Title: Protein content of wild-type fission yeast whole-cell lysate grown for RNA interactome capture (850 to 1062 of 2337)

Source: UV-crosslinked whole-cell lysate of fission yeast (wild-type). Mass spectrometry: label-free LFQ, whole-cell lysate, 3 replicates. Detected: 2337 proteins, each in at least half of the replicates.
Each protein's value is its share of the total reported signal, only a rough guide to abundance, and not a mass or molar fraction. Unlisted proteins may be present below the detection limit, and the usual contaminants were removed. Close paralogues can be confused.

Cytosine-containing mismatch-binding protein 1 (cmb1): 80 ppm; Actin-depolymerizing factor gmf1 (gmf1): 80 ppm; Protein sum2 (sum2): 79 ppm; Serine palmitoyltransferase 1 (lcb1): 79 ppm; Pantoate--beta-alanine ligase (pan6): 79 ppm; Probable thymidylate synthase (SPAC15E1.04): 79 ppm; Putative uncharacterized hydrolase C1020.07 (SPCC1020.07): 78 ppm; Importin subunit alpha-1 (cut15): 78 ppm; V-type proton ATPase subunit C (vma5): 78 ppm; N-terminal acetyltransferase B complex subunit arm1 (arm1): 77 ppm; Cell division control protein 15 (cdc15): 77 ppm; Probable proteasome subunit beta type-4 (SPAC31A2.04c): 77 ppm; Riboflavin kinase (fmn1): 77 ppm; E3 ubiquitin-protein ligase pub1 (pub1): 77 ppm; Cytochrome c oxidase subunit 12, mitochondrial (cox12): 77 ppm; Actin-related protein 4 (alp5): 77 ppm; UPF0538 protein C2C4.04c (SPAC2C4.04c): 76 ppm.
Uncharacterized protein C23H3.15c (SPAC23H3.15c): 76 ppm; Casein kinase II subunit alpha (cka1): 76 ppm; Transcription elongation factor spt6 (spt6): 76 ppm; Probable GTP cyclohydrolase-2 (rib1): 76 ppm; Uncharacterized transcriptional regulatory protein C1327.01c (SPAC1327.01c): 76 ppm; Probable NAD-specific glutamate dehydrogenase (gdh2): 75 ppm; Probable prefoldin subunit 2 (SPAC227.10): 75 ppm; Translation initiation factor eIF2B subunit gamma (tif223): 75 ppm; Uncharacterized protein C589.06c (SPAC589.06c): 75 ppm; Cell wall alpha-1,3-glucan synthase ags1 (ags1): 74 ppm; Probable metalloprotease arx1 (arx1): 74 ppm; Rpb7-binding protein seb1 (seb1): 74 ppm; Cytochrome c oxidase copper chaperone (cox17): 73 ppm; rRNA 2'-O-methyltransferase fibrillarin (fib1): 73 ppm; Dynamin-related protein dnm1 (dnm1): 73 ppm; Vacuolar import and degradation protein 27 (vid27): 73 ppm; Actin-interacting protein 3 homolog (fat1): 72 ppm.
S-methyl-5'-thioadenosine phosphorylase (SPAC16C9.02c): 72 ppm; Ribose-phosphate pyrophosphokinase 1 (SPAC4A8.14): 72 ppm; Translation initiation factor eIF2B subunit beta (tif222): 72 ppm; PRA1-like protein (SPCC306.02c): 72 ppm; Single-stranded DNA-binding protein rim1, mitochondrial (rim1): 71 ppm; Large ribosomal subunit protein eL27B (rpl2702): 71 ppm; D-amino-acid oxidase (dao1): 71 ppm; Methionine aminopeptidase 1 (fma1): 71 ppm; Transcriptional repressor tup11 (tup11): 71 ppm; Fe-S cluster assembly protein dre2 (dre2): 71 ppm; Probable nucleolar GTP-binding protein 1 (nog1): 71 ppm; Oxysterol-binding protein homolog C2F12.05c (SPBC2F12.05c): 71 ppm; Actin cytoskeleton-regulatory complex protein pan1 (pan1): 71 ppm; CRAL-TRIO domain-containing protein C3H8.02 (SPAC3H8.02): 71 ppm; Rho GDP-dissociation inhibitor (SPAC6F12.06): 71 ppm; Chromatin modification-related protein eaf3 (alp13): 70 ppm; Anthranilate phosphoribosyltransferase (trp4): 70 ppm.
Mitochondrial intermembrane space import and assembly protein 40 (mia40): 70 ppm; Probable prefoldin subunit 6 (SPAC3A11.13): 70 ppm; Putative aldehyde dehydrogenase-like protein C922.07c (SPAC922.07c): 70 ppm; Probable phosphoserine phosphatase (SPBC3H7.07c): 69 ppm; DNA-directed RNA polymerase II subunit RPB2 (rpb2): 69 ppm; Nucleoporin nup211 (nup211): 69 ppm; Uncharacterized protein C13E7.08c (SPBC13E7.08c): 69 ppm; tRNA-dihydrouridine(47) synthase [NAD(P)(+)] (dus3): 69 ppm; Uncharacterized methyltransferase C1B3.06c (SPAC1B3.06c): 69 ppm; Ubiquitin carboxyl-terminal hydrolase 2 (uch2): 69 ppm; Probable Rho-GTPase-activating protein 7 (rga7): 68 ppm; UPF0039 protein C11D3.02c (SPAC11D3.02c): 68 ppm; Thioredoxin domain-containing protein C21C3.12c (SPBC21C3.12c): 68 ppm; AP-1 complex subunit beta-1 (apl2): 68 ppm; Uncharacterized RNA-binding protein C23E6.01c (SPBC23E6.01c): 68 ppm; Putative aldehyde dehydrogenase-like protein C21C3 (SPBC21C3.15c): 67 ppm; Uncharacterized protein UNK4.17 (SPAC2E11.17): 67 ppm.
General transcriptional corepressor ssn6 (ssn6): 67 ppm; Twinfilin (twf1): 66 ppm; Transcription factor iws1 (iws1): 66 ppm; Uncharacterized WD repeat-containing protein C17D11.16 (SPBC1711.16): 66 ppm; Alpha-amylase 3 (aah3): 66 ppm; Succinate dehydrogenase [ubiquinone] iron-sulfur subunit, mitochondrial (sdh2): 66 ppm; Protein lsb5 (lsb5): 66 ppm; tRNA-specific adenosine deaminase subunit tad2 (tad2): 66 ppm; Probable prefoldin subunit 3 (SPAC3H8.07c): 66 ppm; Cell polarity protein alp11 (alp11): 65 ppm; 5'-deoxynucleotidase hdd1 (hdd1): 65 ppm; Putative 2-hydroxyacid dehydrogenase C1773.17c (SPBC1773.17c): 65 ppm; High-affinity glucose transporter ght5 (ght5): 65 ppm; Heat shock protein 16 (hsp16): 65 ppm; Mitochondrial import inner membrane translocase subunit tim9 (tim9): 65 ppm; Damage-control phosphatase SPCC1393.13 (SPCC1393.13): 65 ppm; Pyridoxal phosphate homeostasis protein (SPAC644.09): 64 ppm.
Probable low-specificity L-threonine aldolase (gly1): 64 ppm; Ubiquitin-conjugating enzyme E2 4 (ubc4): 64 ppm; V-type proton ATPase subunit a (vph1): 64 ppm; Actin-related protein 2/3 complex subunit 2 (arc2): 64 ppm; Protein pob1 (pob1): 64 ppm; Diphthine methyl ester synthase (dph5): 64 ppm; Probable dihydroorotase (ura2): 63 ppm; SWI/SNF and RSC complexes subunit ssr1 (ssr1): 63 ppm; Uncharacterized GTP-binding protein C9.07c (SPAC9.07c): 63 ppm; Apoptosis-inducing factor 1 (aif1): 63 ppm; Alpha-mannosidase (ams1): 63 ppm; Probable importin c550.11 (SPCC550.11): 63 ppm; DNA-directed RNA polymerases I and III subunit RPAC2 (rpc19): 63 ppm; Putative ATP synthase subunit epsilon, mitochondrial (atp15): 63 ppm; Probable cysteine desulfurase, mitochondrial (SPBC21D10.11c): 63 ppm; Transcription elongation factor spt5 (spt5): 63 ppm; Probable heat shock protein ssa1 (ssa1): 63 ppm.
SDO1-like protein C21C3.19 (SPBC21C3.19): 62 ppm; Probable prefoldin subunit 5 (bob1): 62 ppm; ER membrane protein complex subunit 1 (emc1): 62 ppm; Vacuolar protein sorting-associated protein vps5 (vps5): 62 ppm; rRNA biogenesis protein rrp5 (rrp5): 62 ppm; Cellular nucleic acid-binding protein homolog (byr3): 62 ppm; Large ribosomal subunit protein uL6B (rpl902): 62 ppm; Peroxisomal biogenesis factor 11 (pex11): 61 ppm; Succinate--CoA ligase [ADP-forming] subunit alpha, mitochondrial (SPAC16E8.17c): 61 ppm; Serine/threonine-protein phosphatase T (ppt1): 61 ppm; Mitochondrial inner membrane m-AAA protease component yta12 (yta12): 60 ppm; Glucosidase 2 subunit alpha (gls2): 60 ppm; L-type lectin-like domain-containing protein C126.08c (SPCC126.08c): 60 ppm; Cyclin-dependent kinases regulatory subunit (suc1): 60 ppm; Nucleoporin nup44 (nup44): 60 ppm; Ypt/Rab-type GTPase ypt7 (ypt7): 60 ppm; Synaptobrevin homolog 1 (syb1): 60 ppm.
Ubiquitin-conjugating enzyme E2-18 kDa (ubc7): 59 ppm; MICOS complex subunit mic19 (mic19): 59 ppm; Probable ubiquitin carboxyl-terminal hydrolase 2 (ubp2): 59 ppm; Uncharacterized protein UNK4,15 (SPAC2E11.15): 59 ppm; Vacuolar protein sorting-associated protein 74 (vps74): 59 ppm; Vesicle transport v-SNARE protein vti1 (vti1): 59 ppm; Actin-related protein 2/3 complex subunit 4 (arc4): 59 ppm; DNA-directed RNA polymerase I subunit rpa1 (rpa1): 58 ppm; Uncharacterized protein C11D3.04c (SPAC11D3.04c): 58 ppm; Vacuolar protein-sorting protein bro1 (bro1): 58 ppm; Ribosome assembly protein rrb1 (rrb1): 58 ppm; Nucleoporin nup146 (nup146): 58 ppm; Calcium-binding protein NCS-1 (ncs1): 58 ppm; Uncharacterized N-acetyltransferase C1271.07c (SPBC1271.07c): 58 ppm; Large ribosomal subunit protein eL18A (rpl1801): 58 ppm; Uncharacterized protein PB2B2.06c (SPBPB2B2.06c): 58 ppm; ERO1-like protein 1 (ero11): 58 ppm.
GTP-binding protein rho3 (rho3): 57 ppm; Myosin-1 (myo1): 57 ppm; 2-oxoglutarate dehydrogenase, mitochondrial (kgd1): 57 ppm; Uncharacterized protein C962.01 (SPCC962.01): 57 ppm; Putative uncharacterized oxidoreductase C513.07 (SPAC513.07): 57 ppm; Protein phosphatase 2C homolog 1 (ptc1): 57 ppm; Ribosome maturation protein sdo1 (sdo1): 57 ppm; LSM complex subunit lsm7 (lsm7): 57 ppm; Signal recognition particle subunit SRP54 (srp54): 56 ppm; Uncharacterized protein C1739.01 (SPCC1739.01): 56 ppm; Prohibitin-1 (phb1): 56 ppm; ATP-dependent (S)-NAD(P)H-hydrate dehydratase (SPCC61.03): 56 ppm; Large ribosomal subunit protein eL38A (rpl3801): 56 ppm; Adenine deaminase (dea2): 56 ppm; Mitosis inducer protein blt1 (blt1): 55 ppm; Replication factor A protein 1 (ssb1): 54 ppm; NURS complex subunit pir2 (pir2): 54 ppm.
Protein transport protein sec61 subunit beta (sbh1): 54 ppm; Cytoskeletal protein syp1 (syp1): 54 ppm; 1-(5-phosphoribosyl)-5-[(5-phosphoribosylamino)methylideneamino] imidazole-4-carboxamide isomerase (SPAC3F10.09): 54 ppm; General negative regulator of transcription subunit 3 (not3): 54 ppm; Proteasomal ubiquitin receptor ADRM1 homolog rpn1302 (rpn1302): 54 ppm; FACT complex subunit pob3 (pob3): 54 ppm; Ubiquitin carboxyl-terminal hydrolase 6 (ubp6): 54 ppm; Uncharacterized heme-binding protein C330.03c (SPCC330.03c): 53 ppm; 5-demethoxyubiquinone hydroxylase, mitochondrial (coq7): 53 ppm; Structural maintenance of chromosomes protein 3 (psm3): 53 ppm; Probable mitochondrial 2-oxodicarboxylate carrier (SPAC328.09): 53 ppm; Phosphoribosylglycinamide formyltransferase (ade5): 53 ppm; Golgi to ER traffic protein 4 (get4): 53 ppm; UPF0587 protein C2D10.03c (Ess1): 53 ppm; SWI/SNF and RSC complexes subunit ssr3 (ssr3): 53 ppm; Ankyrin repeat-containing protein C6C3.08 (SPAC6C3.08): 52 ppm; Uncharacterized RNA-binding protein C660.15 (SPBC660.15): 52 ppm.
NAD(P)H-dependent FMN reductase C4B3.06c (SPCC4B3.06c): 52 ppm; SWI/SNF and RSC complexes subunit ssr2 (ssr2): 52 ppm; Uncharacterized oxidoreductase C3A11.11c (SPAC3A11.11c): 51 ppm; Putative nucleosome assembly protein C36B7.08c (SPBC36B7.08c): 51 ppm; Nucleoporin seh1 (seh1): 51 ppm; Cyclin-dependent kinase 1 (cdc2): 51 ppm; Uncharacterized protein C14G10.04 (SPCC14G10.04): 51 ppm; COPII coat assembly protein sec16 (sec16): 51 ppm; Nuclear bridge Ish domain protein les1 (les1): 51 ppm; Large ribosomal subunit protein bL12m (mrpl12): 51 ppm; Phosducin-like protein C2A9.09 (SPBC2A9.09): 51 ppm; Probable circularly permuted 1,3-beta-glucanase P23A10.11c YJL171C (SPBP23A10.11c): 51 ppm; Pyridoxamine 5'-phosphate oxidase C1952.08c homolog (SPAC1952.08c): 51 ppm; Plasma membrane iron permease (fip1): 51 ppm; Nuclear movement protein nudc (nudc): 50 ppm; Uncharacterized protein P25A2.03 (SPCP25A2.03): 50 ppm; V-type proton ATPase subunit F (vma7): 50 ppm.
Probable purine nucleoside permease C285.05 (SPCC285.05): 50 ppm; Protein hir1 (hip1): 50 ppm; DNA mismatch repair protein msh2 (msh2): 50 ppm; LisH domain-containing protein C1711.05 (SPBC1711.05): 49 ppm; Protein csx2 (csx2): 49 ppm; Ammonium transporter 1 (amt1): 49 ppm; PDZ domain-containing protein C23G3.12c (SPAC23G3.12c): 49 ppm; Negative cofactor 2 complex subunit beta (ncb2): 49 ppm; Cytochrome c oxidase subunit 2 (cox2): 49 ppm; ATP synthase subunit e, mitochondrial (tim11): 49 ppm; DNA-directed RNA polymerase II subunit rpb1 (rpb1): 49 ppm; GTP-binding protein rhb1 (rhb1): 49 ppm; Uncharacterized oxidoreductase C2F3.05c (SPAC2F3.05c): 49 ppm; Argininosuccinate lyase (arg7): 49 ppm; H/ACA ribonucleoprotein complex subunit cbf5 (cbf5): 49 ppm; Endoplasmic reticulum vesicle protein 25 (erv25): 49 ppm; Phosphatidylglycerol phospholipase C (SPAC4D7.02c): 48 ppm.
Multifunctional methyltransferase subunit trm112 (trm112): 48 ppm; Protein transport protein sec24 (sec24): 47 ppm; LSM1-LSM7 complex subunit lsm1 (lsm1): 47 ppm; SWR1 complex bromodomain subunit bdf1 (bdf1): 47 ppm; Uncharacterized protein C3H1.02c (SPAC3H1.02c): 47 ppm; Putative cytidine deaminase (pcd1): 47 ppm; Uncharacterized protein P11E10.01 (SPAP11E10.01): 47 ppm; Protein HGH1 homolog (hgh1): 47 ppm; ATP synthase subunit g, mitochondrial (atp20): 47 ppm.